Fubp3, Far upstream element binding protein 3, Rattus norvegicus

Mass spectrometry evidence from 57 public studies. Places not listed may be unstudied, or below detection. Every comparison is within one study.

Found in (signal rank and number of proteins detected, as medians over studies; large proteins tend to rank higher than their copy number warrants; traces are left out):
• oligodendrocyte precursor cells: rank 180 of 3400 (1 study)
• heart primordium: rank 540 of 7200 (1 study)
• R28 cells: rank 450 of 4200 (1 study)
• primitive heart tube: rank 700 of 7100 (1 study)
• INS-1 cells: rank 600 of 5000 (1 study)
• INS-1E cells: rank 810 of 6300 (2 studies, 570 to 1100)
• atrial cardiomyocytes: rank 950 of 4400 (1 study)
• RCS cells: rank 860 of 3400 (1 study)
• cardiomyocytes: rank 1100 of 4700 (2 studies, 930 to 1300)
• cultured neuronal cells: rank 1300 of 6300 (1 study)
• astrocytes: rank 1100 of 3700 (1 study)
• PC12 cells: rank 1200 of 3700 (2 studies, 850 to 1500)
• bone marrow mesenchymal stromal cells: rank 1600 of 7300 (1 study)
• submandibular gland: rank 1300 of 4700 (1 study)
• kidney: rank 1700 of 7300 (3 studies, 1500 to 2500)
• lung: rank 1800 of 7600 (2 studies, 1700 to 1900)
• spinal cord: rank 1800 of 6700 (2 studies, 710 to 3000)
• NR8383 cells: rank 1800 of 6000 (1 study)
• thymus: rank 1500 of 3800 (1 study)
• trigeminal ganglion: rank 1800 of 4800 (1 study)
• heart: rank 2100 of 6400 (3 studies, 2100 to 2800)
• nucleus accumbens: rank 2100 of 5900 (2 studies, 1700 to 2600)
• neurointermediate lobe of pituitary: rank 2500 of 7400 (2 studies, 2200 to 2700)
• prostate: rank 1800 of 3900 (1 study)
• glomerulus: rank 2300 of 6200 (1 study)
• heart left ventricle: rank 1900 of 3900 (1 study)
• cortical neurons: rank 2100 of 4700 (1 study)
• ovary: rank 1500 of 2400 (1 study)
• liver: rank 1900 of 3700 (7 studies, 960 to 2700)
• kidney tubules: rank 2500 of 5900 (1 study)
• cardiac fibroblasts: rank 1700 of 2800 (1 study)
• brain: rank 2100 of 3900 (3 studies, 1800 to 2500)
• right atrium: rank 2500 of 5700 (1 study)
• testis: rank 2500 of 5600 (1 study)
• cerebellar white matter: rank 2300 of 4900 (1 study)
• left atrium: rank 2500 of 5600 (1 study)
• cerebellum molecular layer: rank 2400 of 5100 (1 study)
• right ventricle: rank 2700 of 5300 (1 study)
• hippocampus: rank 2900 of 5600 (5 studies, 2100 to 3300)
• skeletal muscle: rank 2300 of 3400 (1 study)
• left ventricle: rank 2900 of 5400 (1 study)
• Sertoli cells: rank 2900 of 4400 (1 study)
• frontal cortex: rank 3900 of 6700 (1 study)

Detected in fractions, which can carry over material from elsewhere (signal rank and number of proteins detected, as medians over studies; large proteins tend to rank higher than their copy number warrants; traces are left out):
• INS-1E cells, membranes: rank 800 of 9300 (1 study)
• INS-1E cells, nucleus: rank 1100 of 9300 (1 study)
• liver, microsomes: rank 1600 of 5400 (1 study)

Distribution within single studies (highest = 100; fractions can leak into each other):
• fractions of INS-1E cells: membranes 100, nucleus 94, whole 71, cytoplasm 21

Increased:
• angiotumoroid (tumor cells plus microvascular fragments) vs tumor cell spheroid, in angiotumoroids of primary rat breast tumor cells co-cultured with adipose-derived microvascular fragments in low-attachment culture vs spheroids of primary rat breast tumor cells grown in low-attachment culture: 1.5× (n=4)

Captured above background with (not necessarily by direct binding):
• UV crosslinked vs non-crosslinked, phenylephrine-treated cells, in RNA-interactome-capture pull-downs from cultured neonatal rat cardiomyocytes: 2.3× (n=2)

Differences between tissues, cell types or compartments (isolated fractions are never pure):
• outer fraction vs inner fraction, in decellularized extracellular matrix from adult Sprague-Dawley rat adrenal cortex: 2.4× lower (n=6)
• cardiac fibroblasts vs cardiomyocytes, in Rattus norvegicus: 1.5× higher (n=3)
• cytoplasm vs total lysate, in Rattus norvegicus INS-1E cells: 4× lower (n=3)
• leg muscle vs kidney, in Rattus norvegicus: 1.6× lower (n=4)
• testis vs kidney, in Rattus norvegicus: 1.7× lower (n=4)